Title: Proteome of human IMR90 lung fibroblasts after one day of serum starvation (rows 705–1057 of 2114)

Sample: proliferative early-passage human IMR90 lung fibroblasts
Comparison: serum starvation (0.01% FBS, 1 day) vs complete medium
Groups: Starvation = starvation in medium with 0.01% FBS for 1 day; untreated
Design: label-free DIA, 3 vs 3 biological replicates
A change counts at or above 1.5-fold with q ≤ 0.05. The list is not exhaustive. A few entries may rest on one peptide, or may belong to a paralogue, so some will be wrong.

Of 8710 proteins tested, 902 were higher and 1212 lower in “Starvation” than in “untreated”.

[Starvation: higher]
PLTP: 2.1×, 3/3 agree, q=0.0003
ZBTB7B: 2.1×, 3/3 agree, q=0.008
HSD17B12: 2.1×, 3/3 agree, q=5e-07
GSTM3: 2.1×, 3/3 agree, q=3e-07
OMA1: 2.1×, 3/3 agree, q=0.01
PCCA: 2.1×, 3/3 agree, q=1e-05
CCDC149: 2.1×, 3/3 agree, q=0.0002
MID1IP1: 2.1×, 3/3 agree, q=3e-05
SLC3A2: 2.1×, 3/3 agree, q=4e-07
PIP4P1: 2.1×, 3/3 agree, q=0.0002
HINT3: 2.1×, 3/3 agree, q=2e-05
VPS9D1: 2.1×, 3/3 agree, q=0.0005
FAM117B: 2.1×, 3/3 agree, q=0.02
KSR1: 2.1×, 3/3 agree, q=2e-05
SIAE: 2.1×, 3/3 agree, q=0.0001
PHYHD1: 2.1×, 3/3 agree, q=0.002
ARHGEF2: 2.1×, 3/3 agree, q=3e-07
GSTM2: 2.1×, 3/3 agree, q=2e-07
GAS6: 2.1×, 3/3 agree, q=2e-05
QSOX1: 2.1×, 3/3 agree, q=4e-06
LZTFL1: 2.1×, 3/3 agree, q=2e-06
F3: 2.1×, 3/3 agree, q=8e-06
DPY19L3: 2.1×, 3/3 agree, q=2e-05
TMEM35A: 2.1×, 3/3 agree, q=5e-05
PANK3: 2.1×, 3/3 agree, q=2e-05
CAMKMT: 2.1×, 3/3 agree, q=0.0001
PRDX5: 2×, 3/3 agree, q=1e-05
PCDHGA10: 2×, 3/3 agree, q=0.001
RDH10: 2×, 3/3 agree, q=0.0006
ADGRA2: 2×, 3/3 agree, q=4e-05
MFGE8: 2×, 3/3 agree, q=1e-06
FHL1: 2×, 3/3 agree, q=3e-05
SPATA20: 2×, 3/3 agree, q=4e-06
PTGR1: 2×, 3/3 agree, q=2e-05
PDK2: 2×, 3/3 agree, q=4e-05
CCNYL1: 2×, 3/3 agree, q=0.0004
MANBA: 2×, 3/3 agree, q=1e-06
IFT140: 2×, 3/3 agree, q=1e-05
IGFBP2: 2×, 3/3 agree, q=0.002
UBA7: 2×, 3/3 agree, q=4e-06
EIF4EBP1: 2×, 3/3 agree, q=0.03
ITPRIPL2: 2×, 3/3 agree, q=7e-05
SELENBP1: 2×, 3/3 agree, q=3e-06
PDCD4: 2×, 3/3 agree, q=2e-06
PRDX6: 2×, 3/3 agree, q=2e-07
SAMD9L: 2×, 3/3 agree, q=0.001
RCN1: 2×, 3/3 agree, q=2e-06
GXYLT2: 2×, 3/3 agree, q=0.001
HMOX1: 2×, 3/3 agree, q=7e-05
RNF13: 2×, 3/3 agree, q=0.0001
SLC27A3: 2×, 3/3 agree, q=0.0002
ANXA4: 2×, 3/3 agree, q=2e-07
SNTB1: 2×, 3/3 agree, q=3e-05
AARS1: 2×, 3/3 agree, q=6e-07
MBLAC2: 2×, 3/3 agree, q=8e-06
JCAD: 2×, 3/3 agree, q=2e-06
STK38L: 2×, 3/3 agree, q=7e-05
PVR: 2×, 3/3 agree, q=2e-06
CAVIN2: 2×, 3/3 agree, q=2e-05
CYP27A1: 2×, 3/3 agree, q=3e-06
ABCB6: 2×, 3/3 agree, q=2e-05
TGFB2: 2×, 3/3 agree, q=0.006
TBC1D17: 2×, 3/3 agree, q=1e-06
ABHD14B: 2×, 3/3 agree, q=1e-06
EIF4A2: 2×, 3/3 agree, q=8e-07
HERPUD1: 2×, 3/3 agree, q=0.0003
P2RX4: 2×, 3/3 agree, q=7e-05
MGST1: 2×, 3/3 agree, q=2e-06
NCR3LG1: 2×, 3/3 agree, q=0.01
SDSL: 2×, 3/3 agree, q=2e-05
BTBD8: 2×, 3/3 agree, q=0.003
CARS1: 2×, 3/3 agree, q=3e-07
TMEM120A: 2×, 3/3 agree, q=1e-05
CDO1: 2×, 3/3 agree, q=0.002
ASPH: 2×, 3/3 agree, q=5e-07
STRADB: 2×, 2/2 agree, q=0.04
XDH: 2×, 3/3 agree, q=0.0005
FHL3: 2×, 3/3 agree, q=8e-06
ALDH4A1: 2×, 3/3 agree, q=1e-06
ECI1: 2×, 3/3 agree, q=2e-07
SLC29A3: 2×, 3/3 agree, q=0.002
DHRS4: 2×, 3/3 agree, q=2e-06
PTPRM: 2×, 3/3 agree, q=0.0002
SLC22A18: 2×, 3/3 agree, q=2e-06
PLCD1: 1.9×, 3/3 agree, q=6e-06
GOT1: 1.9×, 3/3 agree, q=5e-07
SCRN2: 1.9×, 3/3 agree, q=3e-05
MPV17: 1.9×, 3/3 agree, q=5e-05
STXBP1: 1.9×, 3/3 agree, q=5e-07
SHROOM2: 1.9×, 3/3 agree, q=0.0004
LY96: 1.9×, 3/3 agree, q=0.01
PDGFRB: 1.9×, 3/3 agree, q=4e-06
NAALADL2: 1.9×, 3/3 agree, q=0.0001
SLC1A5: 1.9×, 3/3 agree, q=6e-07
COPZ2: 1.9×, 3/3 agree, q=9e-06
FAR1: 1.9×, 3/3 agree, q=5e-06
LDAF1: 1.9×, 3/3 agree, q=3e-05
RNF24: 1.9×, 3/3 agree, q=0.0001
ADCY6: 1.9×, 3/3 agree, q=0.0002
HECA: 1.9×, 3/3 agree, q=0.003
TES: 1.9×, 3/3 agree, q=3e-07
CLMP: 1.9×, 3/3 agree, q=9e-06
PFKFB4: 1.9×, 3/3 agree, q=8e-05
TGFBR1: 1.9×, 3/3 agree, q=0.0002
UBTD2: 1.9×, 3/3 agree, q=0.002
RAB32: 1.9×, 3/3 agree, q=6e-07
ZMAT3: 1.9×, 3/3 agree, q=0.003
ARMC9: 1.9×, 3/3 agree, q=2e-06
AKR1A1: 1.9×, 3/3 agree, q=4e-07
CTSO: 1.9×, 3/3 agree, q=0.01
GCAT: 1.9×, 3/3 agree, q=7e-05
PCCB: 1.9×, 3/3 agree, q=2e-05
ACVR1B: 1.9×, 3/3 agree, q=5e-05
C11orf54: 1.9×, 3/3 agree, q=5e-05
ERMP1: 1.9×, 3/3 agree, q=0.0001
GSR: 1.9×, 3/3 agree, q=4e-06
TKFC: 1.9×, 3/3 agree, q=2e-06
ACAD11: 1.9×, 3/3 agree, q=2e-05
DET1: 1.9×, 3/3 agree, q=0.008
TMEM205: 1.9×, 3/3 agree, q=1e-06
FDXR: 1.9×, 3/3 agree, q=2e-06
USP46: 1.9×, 3/3 agree, q=0.002
LGALS3: 1.9×, 3/3 agree, q=1e-06
NPR2: 1.9×, 3/3 agree, q=3e-06
DBT: 1.9×, 3/3 agree, q=2e-06
BCAM: 1.9×, 3/3 agree, q=6e-05
KCTD21: 1.9×, 3/3 agree, q=3e-05
CASP9: 1.9×, 3/3 agree, q=0.01
WIPI1: 1.9×, 3/3 agree, q=4e-05
XPOT: 1.9×, 3/3 agree, q=9e-07
RTN1: 1.9×, 3/3 agree, q=0.003
JUP: 1.9×, 3/3 agree, q=0.01
MMUT: 1.9×, 3/3 agree, q=5e-07
COL14A1: 1.9×, 3/3 agree, q=0.007
GYG2: 1.9×, 3/3 agree, q=0.009
B4GAT1: 1.9×, 3/3 agree, q=0.0001
EPDR1: 1.9×, 3/3 agree, q=0.01
ALDH5A1: 1.9×, 3/3 agree, q=0.0006
DVL2: 1.9×, 3/3 agree, q=2e-06
BBS1: 1.9×, 3/3 agree, q=0.001
GLIPR2: 1.9×, 3/3 agree, q=6e-06
RBL2: 1.9×, 3/3 agree, q=0.007
GNAQ: 1.9×, 3/3 agree, q=2e-05
TMEM35B: 1.9×, 3/3 agree, q=0.0009
SAYSD1: 1.9×, 3/3 agree, q=0.006
PLSCR3: 1.9×, 3/3 agree, q=2e-06
LHFPL2: 1.8×, 3/3 agree, q=0.0003
FKBP9: 1.8×, 3/3 agree, q=3e-06
POSTN: 1.8×, 3/3 agree, q=0.0006
LRRK1: 1.8×, 3/3 agree, q=2e-06
FBXL20: 1.8×, 3/3 agree, q=0.0001
TANGO2: 1.8×, 3/3 agree, q=4e-05
TGFBR2: 1.8×, 3/3 agree, q=3e-05
BBS9: 1.8×, 3/3 agree, q=0.0006
SOD2: 1.8×, 3/3 agree, q=1e-05
HSD11B1: 1.8×, 3/3 agree, q=0.02
SGIP1: 1.8×, 3/3 agree, q=0.001
NBEA: 1.8×, 3/3 agree, q=0.03
LPCAT3: 1.8×, 3/3 agree, q=4e-05
THTPA: 1.8×, 3/3 agree, q=2e-05
FBXW9: 1.8×, 3/3 agree, q=0.0006
GSN: 1.8×, 3/3 agree, q=5e-06
SLC9A1: 1.8×, 3/3 agree, q=1e-05
TP53I3: 1.8×, 3/3 agree, q=8e-07
SARDH: 1.8×, 3/3 agree, q=0.002
ECH1: 1.8×, 3/3 agree, q=2e-05
TRIM38: 1.8×, 3/3 agree, q=0.0001
HMGCL: 1.8×, 3/3 agree, q=2e-06
TAPBPL: 1.8×, 3/3 agree, q=0.007
TKTL2: 1.8×, 2/2 agree, q=0.0002
ACSS3: 1.8×, 3/3 agree, q=0.0004
YARS1: 1.8×, 3/3 agree, q=5e-07
GSTM4: 1.8×, 3/3 agree, q=0.0002
ALDH3B1: 1.8×, 3/3 agree, q=0.0005
OGFOD2: 1.8×, 3/3 agree, q=0.007
ADAMTS12: 1.8×, 3/3 agree, q=0.01

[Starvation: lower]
PRDM8: 2.4×, 3/3 agree, q=3e-06
MARCHF3: 2.4×, 3/3 agree, q=0.001
TMEM132A: 2.4×, 3/3 agree, q=2e-05
COX7A2: 2.4×, 3/3 agree, q=6e-05
CEP97: 2.4×, 3/3 agree, q=4e-06
GJC1: 2.4×, 3/3 agree, q=4e-05
STMN2: 2.4×, 3/3 agree, q=7e-07
PRADC1: 2.4×, 3/3 agree, q=8e-05
LRP11: 2.4×, 3/3 agree, q=2e-05
JUN: 2.4×, 3/3 agree, q=1e-06
COX7A2L: 2.4×, 3/3 agree, q=6e-05
FAM219A: 2.4×, 3/3 agree, q=0.002
HEPH: 2.4×, 2/2 agree, q=0.02
MCMBP: 2.3×, 3/3 agree, q=3e-07
EED: 2.3×, 3/3 agree, q=3e-07
GDF2: 2.3×, 2/2 agree, q=0.02
ZNF608: 2.3×, 3/3 agree, q=0.002
CHPT1: 2.3×, 3/3 agree, q=2e-05
WNT5B: 2.3×, 3/3 agree, q=0.0002
SIRT7: 2.3×, 2/2 agree, q=0.009
OBI1: 2.3×, 3/3 agree, q=3e-05
NASP: 2.3×, 3/3 agree, q=2e-07
ANTKMT: 2.3×, 3/3 agree, q=0.0009
CBX2: 2.3×, 2/2 agree, q=0.003
RASL10B: 2.3×, 2/2 agree, q=0.002
CMC2: 2.3×, 3/3 agree, q=0.0008
MED10: 2.3×, 3/3 agree, q=0.004
TRIR: 2.3×, 3/3 agree, q=1e-06
LRRC15: 2.3×, 3/3 agree, q=2e-06
CHRAC1: 2.3×, 3/3 agree, q=4e-05
MGME1: 2.3×, 3/3 agree, q=3e-05
SELENOS: 2.3×, 3/3 agree, q=4e-05
APCDD1L: 2.3×, 3/3 agree, q=1e-05
TSPYL4: 2.3×, 3/3 agree, q=7e-05
ORC5: 2.3×, 3/3 agree, q=5e-06
ORC2: 2.3×, 3/3 agree, q=2e-05
H1-3: 2.3×, 3/3 agree, q=3e-05
CHST3: 2.3×, 3/3 agree, q=6e-05
NFATC2IP: 2.3×, 3/3 agree, q=0.0002
CCND3: 2.3×, 3/3 agree, q=0.0004
PARP2: 2.2×, 3/3 agree, q=1e-05
UBE2E3: 2.2×, 3/3 agree, q=0.0004
CLEC14A: 2.2×, 3/3 agree, q=0.0001
CCDC85B: 2.2×, 3/3 agree, q=0.0004
RPA1: 2.2×, 3/3 agree, q=3e-07
TBX2: 2.2×, 3/3 agree, q=9e-06
HLTF: 2.2×, 3/3 agree, q=2e-06
GLIPR1: 2.2×, 3/3 agree, q=1e-06
ERVK3-1: 2.2×, 3/3 agree, q=0.003
EVA1A: 2.2×, 3/3 agree, q=2e-06
MIER2: 2.2×, 3/3 agree, q=0.003
RPA3: 2.2×, 3/3 agree, q=6e-06
GEM: 2.2×, 3/3 agree, q=9e-05
DHPS: 2.2×, 3/3 agree, q=9e-07
NUFIP1: 2.2×, 2/2 agree, q=0.006
ZBTB9: 2.2×, 2/2 agree, q=0.003
AXL: 2.2×, 3/3 agree, q=6e-07
RAB38: 2.2×, 3/3 agree, q=0.007
BRMS1: 2.2×, 3/3 agree, q=0.001
HAUS8: 2.2×, 3/3 agree, q=0.0007
FAM111A: 2.2×, 3/3 agree, q=0.0004
HIVEP2: 2.2×, 2/2 agree, q=0.03
DR1: 2.2×, 3/3 agree, q=0.0001
NDUFA4: 2.2×, 3/3 agree, q=7e-06
CENPF: 2.2×, 3/3 agree, q=0.0001
FAM83G: 2.1×, 3/3 agree, q=2e-05
P3H2: 2.1×, 3/3 agree, q=2e-06
PCNA: 2.1×, 3/3 agree, q=1e-07
HAUS2: 2.1×, 3/3 agree, q=6e-06
MED30: 2.1×, 3/3 agree, q=1e-05
CCNL2: 2.1×, 3/3 agree, q=0.0003
RAD54L2: 2.1×, 3/3 agree, q=6e-06
GPRIN1: 2.1×, 3/3 agree, q=0.0001
HAUS6: 2.1×, 3/3 agree, q=3e-05
SELENOF: 2.1×, 3/3 agree, q=1e-05
ELK3: 2.1×, 2/2 agree, q=0.0002
MSH2: 2.1×, 3/3 agree, q=3e-06
SUN2: 2.1×, 3/3 agree, q=3e-06
HAUS1: 2.1×, 3/3 agree, q=0.0001
H1-2: 2.1×, 3/3 agree, q=2e-05
FOXC2: 2.1×, 3/3 agree, q=0.0001
TLE3: 2.1×, 3/3 agree, q=0.0003
INAFM2: 2.1×, 3/3 agree, q=0.006
ALKBH2: 2.1×, 3/3 agree, q=0.02
DDX39A: 2.1×, 3/3 agree, q=7e-06
LIN9: 2.1×, 3/3 agree, q=0.0004
RLIM: 2.1×, 3/3 agree, q=0.0001
C4A: 2.1×, 3/3 agree, q=0.01
POLR3K: 2.1×, 3/3 agree, q=0.001
GEN1: 2.1×, 2/2 agree, q=0.0005
CHST12: 2.1×, 3/3 agree, q=0.005
ORC3: 2.1×, 3/3 agree, q=3e-05
SH3RF1: 2.1×, 3/3 agree, q=2e-05
TOP3A: 2.1×, 3/3 agree, q=0.0002
ZBTB45: 2.1×, 2/2 agree, q=0.02
REXO1: 2.1×, 3/3 agree, q=0.002
COX6C: 2.1×, 3/3 agree, q=8e-06
LRWD1: 2.1×, 3/3 agree, q=2e-06
TRIP13: 2.1×, 3/3 agree, q=2e-07
NUDT1: 2.1×, 3/3 agree, q=9e-07
STMN1: 2.1×, 3/3 agree, q=2e-07
VEGFC: 2.1×, 3/3 agree, q=0.008
CDKN2AIPNL: 2.1×, 2/2 agree, q=0.02
NLRP10: 2.1×, 3/3 agree, q=4e-05
IVNS1ABP: 2.1×, 3/3 agree, q=0.0004
PWWP2A: 2.1×, 3/3 agree, q=0.0001
HERC3: 2.1×, 3/3 agree, q=0.0008
RNASEH2C: 2.1×, 3/3 agree, q=4e-06
SMARCC1: 2.1×, 3/3 agree, q=1e-06
ZNF292: 2.1×, 3/3 agree, q=0.008
GATAD2A: 2×, 3/3 agree, q=1e-05
CEP192: 2×, 3/3 agree, q=5e-05
SCOC: 2×, 3/3 agree, q=5e-05
MDFIC: 2×, 3/3 agree, q=0.0001
RNFT2: 2×, 2/2 agree, q=0.01
DUSP1: 2×, 3/3 agree, q=0.0002
CEP85: 2×, 3/3 agree, q=2e-05
LIN54: 2×, 3/3 agree, q=0.0002
BEND3: 2×, 3/3 agree, q=0.001
AEBP2: 2×, 3/3 agree, q=0.004
DDX21: 2×, 3/3 agree, q=3e-07
USP13: 2×, 3/3 agree, q=7e-06
POLRMT: 2×, 3/3 agree, q=3e-06
CASP2: 2×, 3/3 agree, q=8e-05
WNK4: 2×, 3/3 agree, q=0.0001
ASB8: 2×, 2/2 agree, q=0.007
MCRIP2: 2×, 2/2 agree, q=0.02
HAUS5: 2×, 3/3 agree, q=3e-05
MIS12: 2×, 3/3 agree, q=0.008
INO80E: 2×, 3/3 agree, q=0.0007
RNASEH2B: 2×, 3/3 agree, q=1e-05
TBX3: 2×, 3/3 agree, q=6e-05
CWF19L1: 2×, 3/3 agree, q=2e-05
ELAC2: 2×, 3/3 agree, q=2e-06
MORF4L2: 2×, 3/3 agree, q=1e-05
NR2C2AP: 2×, 3/3 agree, q=0.002
SLC4A2: 2×, 3/3 agree, q=2e-06
MBD3: 2×, 3/3 agree, q=6e-05
CRY1: 2×, 3/3 agree, q=0.002
COX7B: 2×, 2/2 agree, q=0.008
HMGB3: 2×, 3/3 agree, q=5e-06
PROSER3: 2×, 3/3 agree, q=0.002
RIOX2: 2×, 3/3 agree, q=6e-06
PPP2R1B: 2×, 3/3 agree, q=1e-06
MED29: 2×, 3/3 agree, q=0.0002
SMC1B: 2×, 3/3 agree, q=0.0003
CENPL: 2×, 3/3 agree, q=0.008
TSR2: 2×, 2/2 agree, q=5e-05
ENPP1: 2×, 3/3 agree, q=2e-06
ERAL1: 2×, 3/3 agree, q=6e-06
SSNA1: 2×, 3/3 agree, q=0.007
SP2: 2×, 3/3 agree, q=0.002
TIMM17A: 2×, 3/3 agree, q=0.0003
RASSF1: 2×, 2/2 agree, q=0.002
PNKD: 2×, 3/3 agree, q=0.0002
SCLT1: 2×, 3/3 agree, q=0.0003
CWF19L2: 2×, 3/3 agree, q=0.0008
NUP50: 2×, 3/3 agree, q=2e-06
IRF2BP2: 2×, 3/3 agree, q=1e-06
RBIS: 2×, 3/3 agree, q=0.003
CISD1: 2×, 3/3 agree, q=6e-05
RCOR1: 2×, 3/3 agree, q=6e-05
ELL2: 2×, 3/3 agree, q=0.0007
TMPO: 2×, 3/3 agree, q=5e-07
DSEL: 2×, 3/3 agree, q=5e-06
TRERF1: 2×, 3/3 agree, q=0.003
SCML2: 1.9×, 3/3 agree, q=0.001
GPR176: 1.9×, 3/3 agree, q=3e-06
TTF2: 1.9×, 3/3 agree, q=4e-05
ERI1: 1.9×, 3/3 agree, q=6e-06
MT-CO3: 1.9×, 3/3 agree, q=0.0002
FAM200C: 1.9×, 3/3 agree, q=0.02
METTL17: 1.9×, 3/3 agree, q=0.003
ATP13A3: 1.9×, 3/3 agree, q=6e-06
GABARAPL2: 1.9×, 3/3 agree, q=5e-07
LMO4: 1.9×, 3/3 agree, q=0.004
PHC3: 1.9×, 3/3 agree, q=0.0006